CELE_F18H3.4, Lebercilin domain-containing protein in Caenorhabditis elegans

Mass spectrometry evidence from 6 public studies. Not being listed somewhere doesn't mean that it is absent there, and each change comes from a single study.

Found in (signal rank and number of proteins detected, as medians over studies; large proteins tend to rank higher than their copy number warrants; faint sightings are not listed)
  young adult [#3000 of 5200 (2 studies, 2300 to 3600)]
  whole animal [#3600 of 6000 (1 study)]
  whole organism [#3500 of 5300 (1 study)]

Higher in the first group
  UV-B (60 mJ/cm2, 6 h) vs mock treatment, in whole L1 larvae of Caenorhabditis elegans (wild type N2): 7.1x (n=5)
  UV-B (60 mJ/cm2, 6 h) vs mock treatment, in whole L1 larvae of Caenorhabditis elegans lin-52(n771) mutants: 8.7x (n=5)
  day 5 vs day 1 of adulthood, wild type, in whole adult C. elegans worms: 2.4x (n=4)